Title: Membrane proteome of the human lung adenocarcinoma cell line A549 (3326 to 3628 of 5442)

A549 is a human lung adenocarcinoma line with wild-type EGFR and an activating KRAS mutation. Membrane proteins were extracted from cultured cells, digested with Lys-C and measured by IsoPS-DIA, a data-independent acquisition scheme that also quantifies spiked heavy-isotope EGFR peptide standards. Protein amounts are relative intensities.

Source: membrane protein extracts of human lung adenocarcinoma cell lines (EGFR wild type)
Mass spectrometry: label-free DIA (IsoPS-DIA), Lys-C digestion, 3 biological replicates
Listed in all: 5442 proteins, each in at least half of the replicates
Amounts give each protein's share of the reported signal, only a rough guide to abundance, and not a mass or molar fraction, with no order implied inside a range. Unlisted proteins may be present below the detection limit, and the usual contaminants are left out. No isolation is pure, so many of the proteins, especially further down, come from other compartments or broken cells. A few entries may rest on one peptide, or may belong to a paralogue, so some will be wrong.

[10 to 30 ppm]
A2ML1 Alpha-2-macroglobulin-like protein 1
AAK1 AP2-associated protein kinase 1
ABI1 Abl interactor 1
ACSS3 Acyl-CoA synthetase short-chain family member 3, mitochondrial
ADAM19 Disintegrin and metalloproteinase domain-containing protein 19
ADCY6 Adenylate cyclase type 6
ADCYAP1 Pituitary adenylate cyclase-activating polypeptide
ADD3 Gamma-adducin
ADSL Adenylosuccinate lyase
AGAP1 Arf-GAP with GTPase, ANK repeat and PH domain-containing protein 1
AGFG1 Arf-GAP domain and FG repeat-containing protein 1
ALAS1 5-aminolevulinate synthase, non-specific, mitochondrial
ANKRD22 Ankyrin repeat domain-containing protein 22
ANKRD46 Ankyrin repeat domain-containing protein 46
ANP32A Acidic leucine-rich nuclear phosphoprotein 32 family member A
AP3M2 AP-3 complex subunit mu-2
ARGLU1 Arginine and glutamate-rich protein 1
ARHGAP35 Rho GTPase-activating protein 35
ARHGEF2 Rho guanine nucleotide exchange factor 2
ARID2 AT-rich interactive domain-containing protein 2
ARL3 ADP-ribosylation factor-like protein 3
ARSK Arylsulfatase K
ASCC3 Activating signal cointegrator 1 complex subunit 3
ATM Serine-protein kinase ATM
ATPAF2 ATP synthase mitochondrial F1 complex assembly factor 2
ATR Serine/threonine-protein kinase ATR
AUH Methylglutaconyl-CoA hydratase, mitochondrial
B3GLCT Beta-1,3-glucosyltransferase
B3GNT3 N-acetyllactosaminide beta-1,3-N-acetylglucosaminyltransferase 3
BCCIP BRCA2 and CDKN1A-interacting protein
BCKDHB 2-oxoisovalerate dehydrogenase subunit beta, mitochondrial
BCKDK Branched-chain alpha-ketoacid dehydrogenase kinase
BCLAF1 Bcl-2-associated transcription factor 1
BNIP2 BCL2/adenovirus E1B 19 kDa protein-interacting protein 2
BPIFB1 BPI fold-containing family B member 1
BRI3BP BRI3-binding protein
BROX BRO1 domain-containing protein BROX
BTBD9 BTB/POZ domain-containing protein 9
C3 Complement C3
CAMK2D Calcium/calmodulin-dependent protein kinase type II subunit delta
CCDC15 Coiled-coil domain-containing protein 15
CCNY Cyclin-Y
CCZ1B/CCZ1 Vacuolar fusion protein CCZ1 homolog B
CDC23 Cell division cycle protein 23 homolog
CDC73 Parafibromin
CDK11B Cyclin-dependent kinase 11B
CELSR1 Cadherin EGF LAG seven-pass G-type receptor 1
CHMP2B Charged multivesicular body protein 2b
CHST11 Carbohydrate sulfotransferase 11
CHST3 Carbohydrate sulfotransferase 3
CIAPIN1 Anamorsin
CIT Citron Rho-interacting kinase
CLN5 Bis(monoacylglycero)phosphate synthase CLN5
CLTA Clathrin light chain A
CNOT9 CCR4-NOT transcription complex subunit 9
COG5 Conserved oligomeric Golgi complex subunit 5
CPSF3 Cleavage and polyadenylation specificity factor subunit 3
CRYZ Quinone oxidoreductase
CSF1 Macrophage colony-stimulating factor 1
CSRP1 Cysteine and glycine-rich protein 1
CSTF3 Cleavage stimulation factor subunit 3
CTSS Cathepsin S
CUL4A Cullin-4A
CYBRD1 Plasma membrane ascorbate-dependent reductase CYBRD1
CYFIP2 Cytoplasmic FMR1-interacting protein 2
DDR1 Epithelial discoidin domain-containing receptor 1
DDX42 ATP-dependent RNA helicase DDX42
DGCR2 Integral membrane protein DGCR2/IDD
DGLUCY D-glutamate cyclase, mitochondrial
DHX57 Putative ATP-dependent RNA helicase DHX57
DKC1 H/ACA ribonucleoprotein complex subunit DKC1
DOLK Dolichol kinase
EI24 Etoposide-induced protein 2.4 homolog
EIF4A2 Eukaryotic initiation factor 4A-II
ELMO1 Engulfment and cell motility protein 1
ELOC Elongin-C
ELP1 Elongator complex protein 1
ENPP4 Bis(5'-adenosyl)-triphosphatase ENPP4
ENTPD4 Ectonucleoside triphosphate diphosphohydrolase 4
EPB41 Protein 4.1
EPHX4 Epoxide hydrolase 4
ERC1 ELKS/Rab6-interacting/CAST family member 1
ERICH5 Glutamate-rich protein 5
ESAM Endothelial cell-selective adhesion molecule
EXD2 Exonuclease 3'-5' domain-containing protein 2
EXOSC2 Exosome complex component RRP4
FABP5 Fatty acid-binding protein 5
FADS3 Fatty acid desaturase 3
FAM136A Protein FAM136A
FARS2 Phenylalanine--tRNA ligase, mitochondrial
FLRT3 Leucine-rich repeat transmembrane protein FLRT3
FSTL1 Follistatin-related protein 1
GAPVD1 GTPase-activating protein and VPS9 domain-containing protein 1
GEMIN4 Gem-associated protein 4
GFPT2 Glutamine--fructose-6-phosphate aminotransferase [isomerizing] 2
GLRX5 Glutaredoxin-related protein 5, mitochondrial
GNPDA1 Glucosamine-6-phosphate deaminase 1
GNPTAB N-acetylglucosamine-1-phosphotransferase subunits alpha/beta
GOLGA8IP/GOLGA6C/GOLGA6B/… Putative golgin subfamily A member 8I
GPS1 COP9 signalosome complex subunit 1
GTPBP8 GTP-binding protein 8
HCFC1 Host cell factor 1
HERC4 Probable E3 ubiquitin-protein ligase HERC4
HIP1R Huntingtin-interacting protein 1-related protein
HLTF Helicase-like transcription factor
HNRNPA0 Heterogeneous nuclear ribonucleoprotein A0
HNRNPLL Heterogeneous nuclear ribonucleoprotein L-like
HSPA4L Heat shock 70 kDa protein 4L
HSPG2 Basement membrane-specific heparan sulfate proteoglycan core protein
IL18R1 Interleukin-18 receptor 1
ITCH E3 ubiquitin-protein ligase Itchy homolog
ITPRID2 Protein ITPRID2
KDM2A Lysine-specific demethylase 2A
KHSRP Far upstream element-binding protein 2
KIAA1549 UPF0606 protein KIAA1549
KIF14 Kinesin-like protein KIF14
KIF4A Chromosome-associated kinesin KIF4A
KNTC1 Kinetochore-associated protein 1
KRT19 Keratin, type I cytoskeletal 19
L3HYPDH Trans-3-hydroxy-L-proline dehydratase
LAMTOR3 Ragulator complex protein LAMTOR3
LIMCH1 LIM and calponin homology domains-containing protein 1
LIPH Lipase member H
LRPAP1 Alpha-2-macroglobulin receptor-associated protein
LRRC47 Leucine-rich repeat-containing protein 47
LTN1 E3 ubiquitin-protein ligase listerin
LUC7L Putative RNA-binding protein Luc7-like 1
LXN Latexin
LY6E Lymphocyte antigen 6E
LYRM1 LYR motif-containing protein 1
LYSMD3 LysM and putative peptidoglycan-binding domain-containing protein 3
MAGOH/MAGOHB Protein mago nashi homolog
MAPK8 Mitogen-activated protein kinase 8
MCL1 Induced myeloid leukemia cell differentiation protein Mcl-1
MDN1 Midasin
MED16 Mediator of RNA polymerase II transcription subunit 16
MED24 Mediator of RNA polymerase II transcription subunit 24
MERTK Tyrosine-protein kinase Mer
METTL9 Protein-L-histidine N-pros-methyltransferase
MGAT4A Alpha-1,3-mannosyl-glycoprotein 4-beta-N-acetylglucosaminyltransferase A
MID1 E3 ubiquitin-protein ligase Midline-1
MON2 Protein MON2 homolog
MOSPD1 Motile sperm domain-containing protein 1
MPRIP Myosin phosphatase Rho-interacting protein
MRPL30 Large ribosomal subunit protein uL30m
MRPS18C Small ribosomal subunit protein bS18m
MRPS24 Small ribosomal subunit protein uS3m
MTARC1 Mitochondrial amidoxime-reducing component 1
MTIF3 Translation initiation factor IF-3, mitochondrial
MYH2 Myosin-2
MYO5C Unconventional myosin-Vc
NAA20 N-alpha-acetyltransferase 20
NAAA N-acylethanolamine-hydrolyzing acid amidase
NABP2 SOSS complex subunit B1
NAV1 Neuron navigator 1
NDUFAF6 NADH dehydrogenase (ubiquinone) complex I, assembly factor 6
NDUFC1 NADH dehydrogenase [ubiquinone] 1 subunit C1, mitochondrial
NDUFS6 NADH dehydrogenase [ubiquinone] iron-sulfur protein 6, mitochondrial
NEO1 Neogenin
NIBAN1 Protein Niban 1
NIPA1 Magnesium transporter NIPA1
NOL7 U3 small nucleolar RNA-associated protein NOL7
NOP16 Nucleolar protein 16
NOP9 Nucleolar protein 9
NOX1 NADPH oxidase 1
NSUN4 5-cytosine rRNA methyltransferase NSUN4
NUB1 NEDD8 ultimate buster 1
NUP98 Nuclear pore complex protein Nup98-Nup96
OSBP Oxysterol-binding protein 1
OSBPL5 Oxysterol-binding protein-related protein 5
OTUB1 Ubiquitin thioesterase OTUB1
OTULINL Inactive ubiquitin thioesterase OTULINL
PACS1 Phosphofurin acidic cluster sorting protein 1
PAFAH1B1 Platelet-activating factor acetylhydrolase IB subunit beta
PAK1IP1 p21-activated protein kinase-interacting protein 1
PAPOLA Poly(A) polymerase alpha
PAPSS1 Bifunctional 3'-phosphoadenosine 5'-phosphosulfate synthase 1
PCGF2 Polycomb group RING finger protein 2
PCID2 PCI domain-containing protein 2
PDLIM1 PDZ and LIM domain protein 1
PDLIM7 PDZ and LIM domain protein 7
PELO Protein pelota homolog
PEX12 Peroxisome assembly protein 12
PFDN2 Prefoldin subunit 2
PGAP1 GPI inositol-deacylase
PGP Glycerol-3-phosphate phosphatase
PHKB Phosphorylase b kinase regulatory subunit beta
PHYH Phytanoyl-CoA dioxygenase, peroxisomal
PIEZO1 Piezo-type mechanosensitive ion channel component 1
PIGX GPI alpha-1,4-mannosyltransferase I, stabilizing subunit
PLA2G7 Platelet-activating factor acetylhydrolase
PLK1 Serine/threonine-protein kinase PLK1
PLOD3 Multifunctional procollagen lysine hydroxylase and glycosyltransferase LH3
PMFBP1 Polyamine-modulated factor 1-binding protein 1
POC5 Centrosomal protein POC5
POFUT1 GDP-fucose protein O-fucosyltransferase 1
POGLUT3 Protein O-glucosyltransferase 3
POLR2G DNA-directed RNA polymerase II subunit RPB7
PPFIA1 Liprin-alpha-1
PPME1 Protein phosphatase methylesterase 1
PRPF3 U4/U6 small nuclear ribonucleoprotein Prp3
PRRC2C Protein PRRC2C
PSME4 Proteasome activator complex subunit 4
PTCD1 Pentatricopeptide repeat-containing protein 1, mitochondrial
PTK2 Focal adhesion kinase 1
PTK7 Inactive tyrosine-protein kinase 7
PTPRK Receptor-type tyrosine-protein phosphatase kappa
PYROXD2 Pyridine nucleotide-disulfide oxidoreductase domain-containing protein 2
RAB38 Ras-related protein Rab-38
RB1CC1 RB1-inducible coiled-coil protein 1
RBM25 RNA-binding protein 25
RCL1 RNA 3'-terminal phosphate cyclase-like protein
RFC2 Replication factor C subunit 2
RIPK1 Receptor-interacting serine/threonine-protein kinase 1
RNF40 E3 ubiquitin-protein ligase BRE1B
ROBO1 Roundabout homolog 1
RPF2 Ribosome production factor 2 homolog
RPS21 Small ribosomal subunit protein eS21
RRAGA Ras-related GTP-binding protein A
RRS1 Ribosome biogenesis regulatory protein homolog
S100A9 Protein S100-A9
SAP18 Histone deacetylase complex subunit SAP18
SDR16C5 Epidermal retinol dehydrogenase 2
SDSL Serine dehydratase-like
SEC24A Protein transport protein Sec24A
SETD3 Actin-histidine N-methyltransferase
SF3A2 Splicing factor 3A subunit 2
SIDT2 SID1 transmembrane family member 2
SIN3B Paired amphipathic helix protein Sin3b
SKIC2 Superkiller complex protein 2
SLC12A6 Solute carrier family 12 member 6
SLC12A9 Solute carrier family 12 member 9
SLC1A1 Excitatory amino acid transporter 3
SLC22A4 Solute carrier family 22 member 4
SLC25A14 Brain mitochondrial carrier protein 1
SLC25A23 Mitochondrial adenyl nucleotide antiporter SLC25A23
SLC25A43 Solute carrier family 25 member 43
SLC35A1 CMP-sialic acid transporter
SLC45A4 Solute carrier family 45 member 4
SLC8B1 Mitochondrial sodium/calcium exchanger protein
SLC9A4/SLC9A2 Sodium/hydrogen exchanger 4
SLFN5 Schlafen family member 5
SLK STE20-like serine/threonine-protein kinase
SMAD3 Mothers against decapentaplegic homolog 3
SMPD2 Sphingomyelin phosphodiesterase 2
SMU1 WD40 repeat-containing protein SMU1
SNX14 Sorting nexin-14
SNX8 Sorting nexin-8
SPATA20 Spermatogenesis-associated protein 20
SPECC1 Cytospin-B
SPEN Msx2-interacting protein
SRFBP1 Serum response factor-binding protein 1
SRGAP2 SLIT-ROBO Rho GTPase-activating protein 2
SRPK1 SRSF protein kinase 1
SRSF11 Serine/arginine-rich splicing factor 11
ST6GALNAC4 Alpha-N-acetyl-neuraminyl-2,3-beta-galactosyl-1,3-N-acetyl-galactosaminide alpha-2,6-sialyltransferase
STK25 Serine/threonine-protein kinase 25
STRBP Spermatid perinuclear RNA-binding protein
STX16 Syntaxin-16
STXBP1 Syntaxin-binding protein 1
SUCO SUN domain-containing ossification factor
SWAP70 Switch-associated protein 70
TASOR Protein TASOR
TAX1BP3 Tax1-binding protein 3
TBL1XR1 F-box-like/WD repeat-containing protein TBL1XR1
TCTN3 Tectonic-3
TESC Calcineurin B homologous protein 3
THEM4 Acyl-coenzyme A thioesterase THEM4
THOC1 THO complex subunit 1
THOC7 THO complex subunit 7
TLR3 Toll-like receptor 3
TMEM131L Transmembrane protein 131-like
TMEM242 Transmembrane protein 242
TMEM59 Transmembrane protein 59
TMEM9 Proton-transporting V-type ATPase complex assembly regulator TMEM9
TNC Tenascin
TPBG Trophoblast glycoprotein
TRAM1L1 Translocating chain-associated membrane protein 1-like 1
TRIM32 E3 ubiquitin-protein ligase TRIM32
TRIM47 E3 ubiquitin-protein ligase TRIM47
TRMT11 tRNA (guanine(10)-N(2))-methyltransferase TRMT11
TRUB1 Pseudouridylate synthase TRUB1
TSG101 Tumor susceptibility gene 101 protein
TSR1 Pre-rRNA-processing protein TSR1 homolog
TUBG1 Tubulin gamma-1 chain
TUSC2 Tumor suppressor candidate 2
TXNRD2 Thioredoxin reductase 2, mitochondrial
UBA6 Ubiquitin-like modifier-activating enzyme 6
UBE2L3 Ubiquitin-conjugating enzyme E2 L3
UBE2V1 Ubiquitin-conjugating enzyme E2 variant 1
UBTF Nucleolar transcription factor 1
UGT2B15 UDP-glucuronosyltransferase 2B15
USP39 Ubiquitin carboxyl-terminal hydrolase 39
VANGL2 Vang-like protein 2
VPS16 Vacuolar protein sorting-associated protein 16 homolog
VPS26C Vacuolar protein sorting-associated protein 26C
WASHC5 WASH complex subunit 5
WASL Actin nucleation-promoting factor WASL
WDHD1 WD repeat and HMG-box DNA-binding protein 1
XRCC1 DNA repair protein XRCC1
XRCC4 DNA repair protein XRCC4
ZFR Zinc finger RNA-binding protein
ZSWIM2 E3 ubiquitin-protein ligase ZSWIM2